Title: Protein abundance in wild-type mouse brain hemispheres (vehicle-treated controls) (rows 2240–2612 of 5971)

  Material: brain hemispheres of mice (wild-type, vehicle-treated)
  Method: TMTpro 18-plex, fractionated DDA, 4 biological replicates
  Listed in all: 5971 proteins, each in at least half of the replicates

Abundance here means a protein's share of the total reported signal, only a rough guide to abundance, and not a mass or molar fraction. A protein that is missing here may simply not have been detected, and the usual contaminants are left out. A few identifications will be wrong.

Bcam (Basal cell adhesion molecule) [Q9R069]: 87 ppm; Plxnc1 (Plexin-C1) [Q9QZC2]: 87 ppm; Acy1 (Aminoacylase-1) [Q99JW2]: 87 ppm; Pdp1 ([Pyruvate dehydrogenase [acetyl-transferring]]-phosphatase 1, mitochondrial) [Q3UV70]: 86 ppm; Nid2 (Nidogen-2) [O88322]: 86 ppm; Pcyt2 (Ethanolamine-phosphate cytidylyltransferase) [Q922E4]: 86 ppm; Dkc1 (H/ACA ribonucleoprotein complex subunit DKC1) [Q9ESX5]: 86 ppm; Psph (Phosphoserine phosphatase) [Q99LS3]: 86 ppm; Gramd1b (Protein Aster-B) [Q80TI0]: 86 ppm; Arsb (Arylsulfatase B) [P50429]: 86 ppm; Nrp1 (Neuropilin-1) [P97333]: 86 ppm; Fdps (Farnesyl pyrophosphate synthase) [Q920E5]: 86 ppm; Adgrb3 (Adhesion G protein-coupled receptor B3) [Q80ZF8]: 86 ppm; Diaph1 (Protein diaphanous homolog 1) [O08808]: 86 ppm; Fibp (Acidic fibroblast growth factor intracellular-binding protein) [Q9JI19]: 86 ppm; Sgtb (Small glutamine-rich tetratricopeptide repeat-containing protein beta) [Q8VD33]: 86 ppm; Appl2 (DCC-interacting protein 13-beta) [Q8K3G9]: 86 ppm; Arl1 (ADP-ribosylation factor-like protein 1) [P61211]: 86 ppm; Arf6 (ADP-ribosylation factor 6) [P62331]: 86 ppm; Nadk2 (NAD kinase 2, mitochondrial) [Q8C5H8]: 86 ppm; Man2c1 (Alpha-mannosidase 2C1) [Q91W89]: 86 ppm; Tmt1a (Thiol methyltransferase 1A1) [A0A2R8VK72]: 86 ppm; Mtnd5 (NADH-ubiquinone oxidoreductase chain 5) [P03921]: 86 ppm; Atg3 (Ubiquitin-like-conjugating enzyme ATG3) [Q9CPX6]: 86 ppm; Ipo4 (Importin-4) [Q8VI75]: 86 ppm; Sh3bgrl2 (SH3 domain-binding glutamic acid-rich-like protein 2) [Q8BG73]: 86 ppm; Rbp1 (Retinol-binding protein 1) [Q00915]: 86 ppm.
Tcea1 (Transcription elongation factor A protein 1) [P10711]: 85 ppm; Arl2 (ADP-ribosylation factor-like protein 2) [Q9D0J4]: 85 ppm; Magohb/Magoh (Protein mago nashi homolog 2) [Q9CQL1]: 85 ppm; Plcd1 (1-phosphatidylinositol 4,5-bisphosphate phosphodiesterase delta-1) [Q8R3B1]: 85 ppm; Vipas39 (Spermatogenesis-defective protein 39 homolog) [Q8BGQ1]: 85 ppm; Rps14 (Small ribosomal subunit protein uS11) [P62264]: 85 ppm; Dock1 (Dedicator of cytokinesis protein 1) [Q8BUR4]: 85 ppm; Fkbp2 (Peptidyl-prolyl cis-trans isomerase FKBP2) [P45878]: 85 ppm; Rab31 (Ras-related protein Rab-31) [Q921E2]: 85 ppm; Arpc3 (Actin-related protein 2/3 complex subunit 3) [Q9JM76]: 85 ppm; Tbrg4 (FAST kinase domain-containing protein 4) [Q91YM4]: 85 ppm; Lrrc8c (Volume-regulated anion channel subunit LRRC8C) [Q8R502]: 85 ppm; Emb (Embigin) [P21995]: 85 ppm; Elp2 (Elongator complex protein 2) [Q91WG4]: 85 ppm; Gabrb3 (Gamma-aminobutyric acid receptor subunit beta-3) [P63080]: 85 ppm; Olfm1 (Noelin) [O88998]: 85 ppm; Parp1 (Poly [ADP-ribose] polymerase 1) [P11103]: 85 ppm; Inpp5j (Phosphatidylinositol 4,5-bisphosphate 5-phosphatase A) [P59644]: 84 ppm; Sh3glb1 (Endophilin-B1) [Q9JK48]: 84 ppm; Dcps (m7GpppX diphosphatase) [Q9DAR7]: 84 ppm; Mob4 (MOB-like protein phocein) [Q6PEB6]: 84 ppm; Fah (Fumarylacetoacetase) [P35505]: 84 ppm; Syt3 (Synaptotagmin-3) [O35681]: 84 ppm; Tuba8 (Tubulin alpha-8 chain) [Q9JJZ2]: 84 ppm; Timm9 (Mitochondrial import inner membrane translocase subunit Tim9) [Q9WV98]: 84 ppm; Nudt5 (ADP-sugar pyrophosphatase) [Q9JKX6]: 84 ppm; Htatsf1 (17S U2 SnRNP complex component HTATSF1) [Q8BGC0]: 84 ppm.
Srgap1 (SLIT-ROBO Rho GTPase-activating protein 1) [Q91Z69]: 84 ppm; Trappc9 (Trafficking protein particle complex subunit 9) [Q3U0M1]: 84 ppm; Cbx3 (Chromobox protein homolog 3) [P23198]: 84 ppm; Dip2a (Disco-interacting protein 2 homolog A) [Q8BWT5]: 84 ppm; Q91V76 (Ester hydrolase C11orf54 homolog): 83 ppm; Mtmr7 (Phosphatidylinositol-3-phosphate phosphatase MTMR7) [Q9Z2C9]: 83 ppm; Dmd (Dystrophin) [P11531]: 83 ppm; Atp13a1 (Endoplasmic reticulum transmembrane helix translocase) [Q9EPE9]: 83 ppm; Pkp4 (Plakophilin-4) [Q68FH0]: 83 ppm; Sparcl1 (SPARC-like protein 1) [P70663]: 83 ppm; Nlgn1 (Neuroligin-1) [Q99K10]: 83 ppm; Rars2 (Probable arginine--tRNA ligase, mitochondrial) [Q3U186]: 83 ppm; Ak5 (Adenylate kinase isoenzyme 5) [Q920P5]: 83 ppm; Kifbp (KIF-binding protein) [Q6ZPU9]: 83 ppm; Nckipsd (NCK-interacting protein with SH3 domain) [Q9ESJ4]: 82 ppm; Naa25 (N-alpha-acetyltransferase 25, NatB auxiliary subunit) [Q8BWZ3]: 82 ppm; Rab8b (Ras-related protein Rab-8B) [P61028]: 82 ppm; Sdr39u1 (Epimerase family protein SDR39U1) [Q5M8N4]: 82 ppm; Zfyve1 (Zinc finger FYVE domain-containing protein 1) [Q810J8]: 82 ppm; Pcsk2 (Neuroendocrine convertase 2) [P21661]: 82 ppm; Taf15 (TAF15 RNA polymerase II, TATA box binding protein (TBP)-associated factor) [Q8BQ46]: 82 ppm; Strn4 (Striatin-4) [P58404]: 82 ppm; Ctnnbl1 (Beta-catenin-like protein 1) [Q9CWL8]: 82 ppm; Rab12 (Ras-related protein Rab-12) [P35283]: 82 ppm; Hcn2 (Potassium/sodium hyperpolarization-activated cyclic nucleotide-gated channel 2) [O88703]: 82 ppm; Ranbp3 (Ran-binding protein 3) [Q9CT10]: 81 ppm; Nap1l4 (Nucleosome assembly protein 1-like 4) [Q78ZA7]: 81 ppm.
Pnp (Purine nucleoside phosphorylase) [P23492]: 81 ppm; Ralb (Ras-related protein Ral-B) [Q9JIW9]: 81 ppm; Cpne7 (Copine-7) [Q0VE82]: 81 ppm; Specc1 (Cytospin-B) [Q5SXY1]: 81 ppm; Guk1 (Guanylate kinase) [Q64520]: 81 ppm; Prkaa1 (5'-AMP-activated protein kinase catalytic subunit alpha-1) [Q5EG47]: 81 ppm; Rnf123 (E3 ubiquitin-protein ligase RNF123) [Q5XPI3]: 81 ppm; Ddhd2 (Triacylglycerol hydrolase DDHD2) [Q80Y98]: 81 ppm; Ppm1g (Protein phosphatase 1G) [Q61074]: 81 ppm; Arl8b (ADP-ribosylation factor-like protein 8B) [Q9CQW2]: 81 ppm; Supt16h (FACT complex subunit SPT16) [Q920B9]: 81 ppm; Apba1 (Amyloid-beta A4 precursor protein-binding family A member 1) [B2RUJ5]: 81 ppm; Gga1 (ADP-ribosylation factor-binding protein GGA1) [Q8R0H9]: 81 ppm; Rbm12 (RNA-binding protein 12) [Q8R4X3]: 81 ppm; Aifm3 (Apoptosis-inducing factor 3) [Q3TY86]: 81 ppm; Rbm25 (RNA-binding protein 25) [B2RY56]: 81 ppm; Cdc42ep4 (Cdc42 effector protein 4) [Q9JM96]: 80 ppm; Nqo1 (NAD(P)H dehydrogenase [quinone] 1) [Q64669]: 80 ppm; Sumo2 (Small ubiquitin-related modifier 2) [P61957]: 80 ppm; Brox (BRO1 domain-containing protein BROX) [Q8K2Q7]: 80 ppm; Pds5b (Sister chromatid cohesion protein PDS5 homolog B) [Q4VA53]: 80 ppm; Phka1 (Phosphorylase b kinase regulatory subunit alpha, skeletal muscle isoform) [P18826]: 80 ppm; Actr1a (Alpha-centractin) [P61164]: 80 ppm; Rbfox1/Rbfox2 (RNA binding protein fox-1 homolog 1) [Q9JJ43]: 80 ppm; Pycr3 (Pyrroline-5-carboxylate reductase 3) [Q9DCC4]: 80 ppm; Map1s (Microtubule-associated protein 1S) [Q8C052]: 80 ppm; H2bu2 (H2B.U histone 2) [Q9D2U9]: 80 ppm.
Mast1 (Microtubule-associated serine/threonine-protein kinase 1) [Q9R1L5]: 80 ppm; Clvs1 (Clavesin-1) [Q9D4C9]: 80 ppm; Agap1 (Arf-GAP with GTPase, ANK repeat and PH domain-containing protein 1) [E9Q3K3]: 80 ppm; Eif3h (Eukaryotic translation initiation factor 3 subunit H) [Q91WK2]: 80 ppm; Galk1 (Galactokinase) [Q9R0N0]: 80 ppm; Nt5c3b (7-methylguanosine phosphate-specific 5'-nucleotidase) [Q3UFY7]: 80 ppm; Sf3a3 (Splicing factor 3A subunit 3) [Q9D554]: 80 ppm; Nup85 (Nuclear pore complex protein Nup85) [Q8R480]: 80 ppm; Impact (Protein IMPACT) [O55091]: 80 ppm; Lcp1 (Plastin-2) [Q61233]: 80 ppm; H2az2/H2az1 (Histone H2A.V) [Q3THW5]: 80 ppm; Gcc2 (GRIP and coiled-coil domain-containing protein 2) [Q8CHG3]: 80 ppm; Jam3 (Junctional adhesion molecule C) [Q9D8B7]: 80 ppm; Adam11 (Disintegrin and metalloproteinase domain-containing protein 11) [Q9R1V4]: 79 ppm; Mtatp8 (ATP synthase F(0) complex subunit 8) [P03930]: 79 ppm; Sec24b (SEC24 homolog B, COPII coat complex component) [Q80ZX0]: 79 ppm; Arl6 (ADP-ribosylation factor-like protein 6) [O88848]: 79 ppm; Rps5 (Small ribosomal subunit protein uS7) [P97461]: 79 ppm; Fbxl16 (F-box/LRR-repeat protein 16) [A2RT62]: 79 ppm; Cluh (Clustered mitochondria protein homolog) [Q5SW19]: 79 ppm; Akr7a2 (Aflatoxin B1 aldehyde reductase member 2) [Q8CG76]: 79 ppm; Hnrnph3 (Heterogeneous nuclear ribonucleoprotein H3) [D3YWT1]: 79 ppm; Cpne1 (Copine-1) [Q8C166]: 79 ppm; Capn1 (Calpain-1 catalytic subunit) [O35350]: 79 ppm; Mon2 (Protein MON2 homolog) [Q80TL7]: 79 ppm; Mrps22 (Small ribosomal subunit protein mS22) [Q9CXW2]: 79 ppm; Cacnb3 (Voltage-dependent L-type calcium channel subunit beta-3) [P54285]: 78 ppm.
Ppm1b (Protein phosphatase 1B) [P36993]: 78 ppm; Ciapin1 (Anamorsin) [Q8WTY4]: 78 ppm; Arfip1 (Arfaptin-1) [G5E8V9]: 78 ppm; Rbbp9 (Serine hydrolase RBBP9) [O88851]: 78 ppm; Rasgrf2 (Ras-specific guanine nucleotide-releasing factor 2) [P70392]: 78 ppm; Tp53bp1 (TP53-binding protein 1) [P70399]: 78 ppm; Ppp1cc (Serine/threonine-protein phosphatase PP1-gamma catalytic subunit) [P63087]: 78 ppm; Nt5m (5'(3')-deoxyribonucleotidase, mitochondrial) [Q8VCE6]: 78 ppm; Eloc (Elongin-C) [P83940]: 78 ppm; Mblac2 (Acyl-coenzyme A thioesterase MBLAC2) [Q8BL86]: 78 ppm; Isoc1 (Isochorismatase domain-containing protein 1) [Q91V64]: 78 ppm; Sltm (SAFB-like transcription modulator) [Q8CH25]: 78 ppm; Homer3 (Homer protein homolog 3) [Q99JP6]: 78 ppm; Ndufb6 (NADH dehydrogenase [ubiquinone] 1 beta subcomplex subunit 6) [Q3UIU2]: 77 ppm; Fam114a2 (Protein FAM114A2) [Q8VE88]: 77 ppm; Tmx2 (Thioredoxin-related transmembrane protein 2) [Q9D710]: 77 ppm; Gfus (GDP-L-fucose synthase) [P23591]: 77 ppm; Api5 (Apoptosis inhibitor 5) [O35841]: 77 ppm; Ksr1 (Kinase suppressor of Ras 1) [Q61097]: 77 ppm; Dnajc3 (DnaJ homolog subfamily C member 3) [Q91YW3]: 77 ppm; Slc33a1 (Acetyl-coenzyme A transporter 1) [Q99J27]: 77 ppm; Cd200 (OX-2 membrane glycoprotein) [O54901]: 77 ppm; Agfg1 (Arf-GAP domain and FG repeat-containing protein 1) [Q8K2K6]: 77 ppm; Ccdc93 (Coiled-coil domain-containing protein 93) [Q7TQK5]: 77 ppm; Th (Tyrosine 3-monooxygenase) [P24529]: 77 ppm; Slc38a3 (Sodium-coupled neutral amino acid transporter 3) [Q9DCP2]: 77 ppm; Fn3k (Fructosamine-3-kinase) [Q9ER35]: 76 ppm.
Fxr1 (RNA-binding protein FXR1) [Q61584]: 76 ppm; Gabarapl1 (Gamma-aminobutyric acid receptor-associated protein-like 1) [Q8R3R8]: 76 ppm; Rps28 (Small ribosomal subunit protein eS28) [P62858]: 76 ppm; Nipsnap3b (Protein NipSnap homolog 3B) [Q9CQE1]: 76 ppm; Myg1 (MYG1 exonuclease) [Q9JK81]: 76 ppm; Lsm14a (Protein LSM14 homolog A) [Q8K2F8]: 76 ppm; Fam98a (Protein FAM98A) [Q3TJZ6]: 76 ppm; Hint3 (Adenosine 5'-monophosphoramidase HINT3) [Q9CPS6]: 76 ppm; Dnaja4 (DnaJ homolog subfamily A member 4) [Q9JMC3]: 76 ppm; Adcy2 (Adenylate cyclase type 2) [Q80TL1]: 76 ppm; Sec63 (Translocation protein SEC63 homolog) [Q8VHE0]: 76 ppm; Rps6ka5 (Ribosomal protein S6 kinase alpha-5) [Q8C050]: 76 ppm; Fam171a1 (Family with sequence similarity 171, member A1) [A2ATK9]: 76 ppm; Evl (Ena/VASP-like protein) [P70429]: 76 ppm; Syap1 (Synapse-associated protein 1) [Q9D5V6]: 76 ppm; Snrpg (Small nuclear ribonucleoprotein G) [P62309]: 76 ppm; Nlrx1 (NLR family member X1) [Q3TL44]: 76 ppm; Rbm17 (Splicing factor 45) [Q8JZX4]: 76 ppm; Dtx3 (Probable E3 ubiquitin-protein ligase DTX3) [Q80V91]: 76 ppm; 2310061I04Rik (RIKEN cDNA 2310061I04 gene) [B8JJ66]: 76 ppm; Calcoco1 (Calcium-binding and coiled-coil domain-containing protein 1) [Q8CGU1]: 76 ppm; Dock10 (Dedicator of cytokinesis protein 10) [Q8BZN6]: 76 ppm; Gprasp1 (G-protein coupled receptor-associated sorting protein 1) [Q5U4C1]: 76 ppm; Trappc3 (Trafficking protein particle complex subunit 3) [O55013]: 76 ppm; Dab2ip (Disabled homolog 2-interacting protein) [Q3UHC7]: 76 ppm; Dip2c (Dip2c protein) [B2RQ71]: 75 ppm; Flii (Protein flightless-1 homolog) [Q9JJ28]: 75 ppm.
Chmp1a (Charged multivesicular body protein 1a) [Q921W0]: 75 ppm; Hmgn5 (High mobility group nucleosome-binding domain-containing protein 5) [Q9JL35]: 75 ppm; Srsf4 (Serine/arginine-rich splicing factor 4) [Q8VE97]: 75 ppm; Apoa1 (Apolipoprotein A-I) [Q00623]: 75 ppm; Stx16 (Syntaxin-16) [Q8BVI5]: 75 ppm; Tcp11l1 (T-complex protein 11-like protein 1) [Q8BTG3]: 75 ppm; Oxsr1 (Serine/threonine-protein kinase OSR1) [Q6P9R2]: 75 ppm; Fam131b (Protein FAM131B) [Q3TY60]: 75 ppm; Fmnl1 (Formin-like protein 1) [Q9JL26]: 75 ppm; Ap3m1 (AP-3 complex subunit mu-1) [Q9JKC8]: 75 ppm; Kif5a (Kinesin heavy chain isoform 5A) [P33175]: 75 ppm; Calu (Calumenin) [O35887]: 75 ppm; Ccdc22 (Coiled-coil domain-containing protein 22) [Q9JIG7]: 75 ppm; Stim1 (Stromal interaction molecule 1) [P70302]: 75 ppm; Stk11 (Serine/threonine-protein kinase STK11) [Q9WTK7]: 75 ppm; Eml4 (Echinoderm microtubule-associated protein-like 4) [Q3UMY5]: 75 ppm; Ak2 (Adenylate kinase 2, mitochondrial) [Q9WTP6]: 75 ppm; Parva (Alpha-parvin) [Q9EPC1]: 75 ppm; Ncln (BOS complex subunit NCLN) [Q8VCM8]: 74 ppm; Esyt2 (Extended synaptotagmin-2) [Q3TZZ7]: 74 ppm; Fam120c (Constitutive coactivator of PPAR-gamma-like protein 2) [Q8C3F2]: 74 ppm; Nectin1 (Nectin-1) [Q9JKF6]: 74 ppm; Prxl2b (Prostamide/prostaglandin F synthase) [Q9DB60]: 74 ppm; S100a5 (Protein S100-A5) [P63084]: 74 ppm; Akr1b8 (Aldose reductase-related protein 2) [P45377]: 74 ppm; Pum1 (Pumilio homolog 1) [Q80U78]: 74 ppm; Txndc12 (Thioredoxin domain-containing protein 12) [Q9CQU0]: 74 ppm.
Map2k2 (Dual specificity mitogen-activated protein kinase kinase 2) [Q63932]: 74 ppm; Katnal1 (Katanin p60 ATPase-containing subunit A-like 1) [Q8K0T4]: 74 ppm; Slc25a46 (Mitochondrial outer membrane protein SLC25A46) [Q9CQS4]: 74 ppm; Myo1c (Unconventional myosin-Ic) [Q9WTI7]: 74 ppm; Cryzl1 (Quinone oxidoreductase-like protein 1) [Q921W4]: 74 ppm; Pgrmc2 (Membrane-associated progesterone receptor component 2) [Q80UU9]: 74 ppm; Rabgap1l (Rab GTPase-activating protein 1-like) [A6H6A9]: 74 ppm; Vgf (Neurosecretory protein VGF) [Q0VGU4]: 74 ppm; Pitpnb (Phosphatidylinositol transfer protein beta isoform) [P53811]: 74 ppm; Clpb (Mitochondrial disaggregase) [Q60649]: 73 ppm; Mmab (Corrinoid adenosyltransferase MMAB) [Q9D273]: 73 ppm; Rbm3 (RNA-binding protein 3) [O89086]: 73 ppm; Supv3l1 (ATP-dependent RNA helicase SUPV3L1, mitochondrial) [Q80YD1]: 73 ppm; Fam169a (Soluble lamin-associated protein of 75 kDa) [Q5XG69]: 73 ppm; Enpp1 (Ectonucleotide pyrophosphatase/phosphodiesterase family member 1) [P06802]: 73 ppm; Reps1 (RalBP1-associated Eps domain-containing protein 1) [O54916]: 73 ppm; Atxn2l (Ataxin-2-like protein) [Q7TQH0]: 73 ppm; Ndufaf1 (Complex I intermediate-associated protein 30, mitochondrial) [Q9CWX2]: 73 ppm; Synrg (Synergin gamma) [Q5SV85]: 73 ppm; Diras2 (GTP-binding protein Di-Ras2) [Q5PR73]: 72 ppm; Lgalsl (Galectin-related protein) [Q8VED9]: 72 ppm; Nit2 (Omega-amidase NIT2) [Q9JHW2]: 72 ppm; Cpped1 (Serine/threonine-protein phosphatase CPPED1) [Q8BFS6]: 72 ppm; Copg2 (Coatomer subunit gamma-2) [Q9QXK3]: 72 ppm; Ube2b (Ubiquitin-conjugating enzyme E2 B) [P63147]: 72 ppm; Osbpl6 (Oxysterol-binding protein-related protein 6) [Q8BXR9]: 72 ppm; Rab6b (Ras-related protein Rab-6B) [P61294]: 72 ppm.
Exoc6b (Exocyst complex component 6B) [A6H5Z3]: 72 ppm; Rae1 (mRNA export factor) [Q8C570]: 72 ppm; Zzef1 (Zinc finger ZZ-type and EF-hand domain-containing protein 1) [Q5SSH7]: 72 ppm; Ube2k (Ubiquitin-conjugating enzyme E2 K) [P61087]: 72 ppm; Dhdh (Trans-1,2-dihydrobenzene-1,2-diol dehydrogenase) [Q9DBB8]: 72 ppm; Raph1 (Ras association (RalGDS/AF-6) and pleckstrin homology domains 1) [F2Z3U3]: 72 ppm; Plrg1 (Pleiotropic regulator 1) [Q922V4]: 72 ppm; Rasgrp1 (RAS guanyl-releasing protein 1) [Q9Z1S3]: 72 ppm; Dek (Protein DEK) [Q7TNV0]: 72 ppm; Zc3h15 (Zinc finger CCCH domain-containing protein 15) [Q3TIV5]: 72 ppm; Ncs1 (Neuronal calcium sensor 1) [Q8BNY6]: 71 ppm; Ppil1 (Peptidyl-prolyl cis-trans isomerase-like 1) [Q9D0W5]: 71 ppm; Acan (Aggrecan core protein) [Q61282]: 71 ppm; Vamp4 (Vesicle-associated membrane protein 4) [O70480]: 71 ppm; Pzp (Pregnancy zone protein) [Q61838]: 71 ppm; Map2k4 (Dual specificity mitogen-activated protein kinase kinase 4) [P47809]: 71 ppm; Ggct (Gamma-glutamylcyclotransferase) [Q9D7X8]: 71 ppm; Fgf1 (Fibroblast growth factor 1) [P61148]: 71 ppm; Cspg4 (Chondroitin sulfate proteoglycan 4) [Q8VHY0]: 71 ppm; Lars2 (Probable leucine--tRNA ligase, mitochondrial) [Q8VDC0]: 71 ppm; Lrrc40 (Leucine-rich repeat-containing protein 40) [Q9CRC8]: 71 ppm; Usp8 (Ubiquitin carboxyl-terminal hydrolase 8) [Q80U87]: 71 ppm; Fam177a1 (Protein FAM177A1) [Q8BR63]: 71 ppm; Mcrip1 (Mapk-regulated corepressor-interacting protein 1) [Q3UGS4]: 71 ppm; Eri3 (ERI1 exoribonuclease 3) [Q8C460]: 71 ppm; Prpf40a (Pre-mRNA-processing factor 40 homolog A) [Q9R1C7]: 71 ppm; Ppox (Protoporphyrinogen oxidase) [P51175]: 71 ppm.
Gmppa (Mannose-1-phosphate guanylyltransferase regulatory subunit alpha) [Q922H4]: 71 ppm; Pnpt1 (Polyribonucleotide nucleotidyltransferase 1, mitochondrial) [Q8K1R3]: 71 ppm; Hdhd2 (Haloacid dehalogenase-like hydrolase domain-containing protein 2) [Q3UGR5]: 71 ppm; Glyr1 (Cytokine-like nuclear factor N-PAC) [Q922P9]: 71 ppm; Fam81a (Protein FAM81A) [Q3UXZ6]: 71 ppm; Acp6 (Lysophosphatidic acid phosphatase type 6) [Q8BP40]: 71 ppm; Hmgcs1 (Hydroxymethylglutaryl-CoA synthase, cytoplasmic) [Q8JZK9]: 71 ppm; Agpat4 (1-acyl-sn-glycerol-3-phosphate acyltransferase delta) [Q8K4X7]: 71 ppm; Rab4a (Ras-related protein Rab-4A) [P56371]: 70 ppm; Manf (Mesencephalic astrocyte-derived neurotrophic factor) [Q9CXI5]: 70 ppm; Usp19 (Ubiquitin carboxyl-terminal hydrolase 19) [Q3UJD6]: 70 ppm; Mpst (3-mercaptopyruvate sulfurtransferase) [Q99J99]: 70 ppm; S100a6 (Protein S100-A6) [P14069]: 70 ppm; Abca5 (Cholesterol transporter ABCA5) [Q8K448]: 70 ppm; Castor2 (Cytosolic arginine sensor for mTORC1 subunit 2) [Q8CAB8]: 70 ppm; Arpp19 (cAMP-regulated phosphoprotein 19) [P56212]: 70 ppm; F3 (Tissue factor) [P20352]: 70 ppm; Wasf3 (Actin-binding protein WASF3) [Q8VHI6]: 70 ppm; Jakmip2 (Janus kinase and microtubule interacting protein 2) [D3YXK0]: 70 ppm; Kifap3 (Kinesin-associated protein 3) [P70188]: 70 ppm; Stat1 (Signal transducer and activator of transcription 1) [P42225]: 70 ppm; Nwd2 (NACHT and WD repeat domain-containing protein 2) [Q6P5U7]: 70 ppm; Acin1 (Apoptotic chromatin condensation inducer in the nucleus) [Q9JIX8]: 70 ppm; Gdpgp1 (GDP-D-glucose phosphorylase 1) [Q3TLS3]: 70 ppm; Dtymk (Thymidylate kinase) [P97930]: 70 ppm; Praf2 (PRA1 family protein 2) [Q9JIG8]: 70 ppm; Arvcf (Splicing regulator ARVCF) [P98203]: 70 ppm.
Aldh3b1 (Aldehyde dehydrogenase family 3 member B1) [Q80VQ0]: 70 ppm; Abhd17b (Alpha/beta hydrolase domain-containing protein 17B) [Q7M759]: 70 ppm; Ptpn9 (Tyrosine-protein phosphatase non-receptor type 9) [O35239]: 70 ppm; Usp11 (Ubiquitin carboxyl-terminal hydrolase 11) [Q99K46]: 70 ppm; Acsl4 (Long-chain-fatty-acid--CoA ligase 4) [Q9QUJ7]: 70 ppm; Sart3 (Spliceosome associated factor 3, U4/U6 recycling protein) [Q9JLI8]: 70 ppm; Cyb5a (Cytochrome b5) [P56395]: 70 ppm; Ggps1 (Geranylgeranyl pyrophosphate synthase) [Q9WTN0]: 70 ppm; Gfpt1 (Glutamine--fructose-6-phosphate aminotransferase [isomerizing] 1) [P47856]: 70 ppm; Dmwd (Dystrophia myotonica WD repeat-containing protein) [Q08274]: 70 ppm; Npl (N-acetylneuraminate lyase) [Q9DCJ9]: 69 ppm; Xpot (Exportin-T) [Q9CRT8]: 69 ppm; Cdk17 (Cyclin-dependent kinase 17) [Q8K0D0]: 69 ppm; Ccdc124 (Coiled-coil domain-containing protein 124) [Q9D8X2]: 69 ppm; Pcdh7 (Protocadherin 7) [A0A0A6YY83]: 69 ppm; Msra (Mitochondrial peptide methionine sulfoxide reductase) [Q9D6Y7]: 69 ppm; Arhgap23 (Rho GTPase-activating protein 23) [Q69ZH9]: 69 ppm; Nudt9 (ADP-ribose pyrophosphatase, mitochondrial) [Q8BVU5]: 69 ppm; Als2 (Alsin) [Q920R0]: 69 ppm; Map3k5 (Mitogen-activated protein kinase kinase kinase 5) [O35099]: 69 ppm; Dnttip2 (Deoxynucleotidyltransferase terminal-interacting protein 2) [Q8R2M2]: 69 ppm; RO60 (RNA-binding protein Ro60) [O08848]: 69 ppm; Tax1bp1 (Tax1-binding protein 1 homolog) [Q3UKC1]: 69 ppm; Nras (GTPase NRas) [P08556]: 69 ppm; Arhgef9 (Rho guanine nucleotide exchange factor 9) [Q3UTH8]: 69 ppm; Scarb2 (Lysosome membrane protein 2) [O35114]: 69 ppm; Spryd7 (SPRY domain-containing protein 7) [Q3TFQ1]: 69 ppm.
Map7d1 (MAP7 domain-containing protein 1) [A2AJI0]: 69 ppm; Eps8 (Epidermal growth factor receptor kinase substrate 8) [Q08509]: 69 ppm; Rgs6 (Regulator of G-protein signaling 6) [Q9Z2H2]: 69 ppm; Strbp (Spermatid perinuclear RNA-binding protein) [Q91WM1]: 69 ppm; Wbp11 (WW domain-binding protein 11) [Q923D5]: 69 ppm; Hsd17b11 (Estradiol 17-beta-dehydrogenase 11) [Q9EQ06]: 69 ppm; Mcts1/Mcts2 (Malignant T-cell-amplified sequence 1) [Q9DB27]: 68 ppm; Ndufb3 (NADH dehydrogenase [ubiquinone] 1 beta subcomplex subunit 3) [Q9CQZ6]: 68 ppm; Tpm2 (Tropomyosin beta chain) [P58774]: 68 ppm; Cycs (Cytochrome c, somatic) [P62897]: 68 ppm; Tmcc2 (Transmembrane and coiled-coil domains protein 2) [Q80W04]: 68 ppm; Pik3c3 (Phosphatidylinositol 3-kinase catalytic subunit type 3) [Q6PF93]: 68 ppm; Supt5h (Transcription elongation factor SPT5) [O55201]: 68 ppm; Btbd8 (BTB/POZ domain-containing protein 8) [D3YUB6]: 68 ppm; Prph (Peripherin) [P15331]: 68 ppm; Rasal2 (RAS protein activator like 2) [D3YUS5]: 68 ppm; Nherf2 (Na(+)/H(+) exchange regulatory cofactor NHE-RF2) [Q9JHL1]: 68 ppm; Gid8 (Glucose-induced degradation protein 8 homolog) [Q9D7M1]: 68 ppm; Apod (Apolipoprotein D) [P51910]: 68 ppm; Ccdc177 (Coiled-coil domain-containing protein 177) [Q3UHB8]: 67 ppm; Prp4k (Serine/threonine-protein kinase PRP4 homolog) [Q61136]: 67 ppm; Ndrg1 (Protein NDRG1) [Q62433]: 67 ppm; Abcf2 (ATP-binding cassette sub-family F member 2) [Q99LE6]: 67 ppm; Mrpl37 (Large ribosomal subunit protein mL37) [Q921S7]: 67 ppm; Akr1e2 (1,5-anhydro-D-fructose reductase) [Q9DCT1]: 67 ppm; Crbn (Protein cereblon) [Q8C7D2]: 67 ppm; Elfn2 (Protein phosphatase 1 regulatory subunit 29) [Q68FM6]: 67 ppm.
Wipi1 (WD repeat domain phosphoinositide-interacting protein 1) [Q8R3E3]: 67 ppm; Anp32e (Acidic leucine-rich nuclear phosphoprotein 32 family member E) [P97822]: 67 ppm; Snrnp40 (U5 small nuclear ribonucleoprotein 40 kDa protein) [Q6PE01]: 67 ppm; Acp1 (Low molecular weight phosphotyrosine protein phosphatase) [Q9D358]: 67 ppm; Rpl14 (Large ribosomal subunit protein eL14) [Q9CR57]: 67 ppm; AW551984 (von Willebrand factor A domain-containing protein 5A) [Q8BGF0]: 67 ppm; Aamp (Angio-associated migratory cell protein) [J3QN89]: 66 ppm; Ppm1f (Protein phosphatase 1F) [Q8CGA0]: 66 ppm; Rps20 (Small ribosomal subunit protein uS10) [P60867]: 66 ppm; Ncoa7 (Nuclear receptor coactivator 7) [Q6DFV7]: 66 ppm; Seh1l (Nucleoporin SEH1) [Q8R2U0]: 66 ppm; Wdr54 (WD repeat-containing protein 54) [Q9R0D8]: 66 ppm; Sf3a2 (Splicing factor 3A subunit 2) [Q62203]: 66 ppm; Flad1 (FAD synthase) [Q8R123]: 66 ppm; Thy1 (Thy-1 membrane glycoprotein) [P01831]: 66 ppm; Slc39a10 (Zinc transporter ZIP10) [Q6P5F6]: 66 ppm; Tkfc (Triokinase/FMN cyclase) [Q8VC30]: 66 ppm; Rab5b (Ras-related protein Rab-5B) [P61021]: 66 ppm; Ddhd1 (Phospholipase DDHD1) [Q80YA3]: 66 ppm; Atp6ap1 (V-type proton ATPase subunit S1) [Q9R1Q9]: 66 ppm; Rab24 (Ras-related protein Rab-24) [P35290]: 65 ppm; Prkaa2 (5'-AMP-activated protein kinase catalytic subunit alpha-2) [Q8BRK8]: 65 ppm.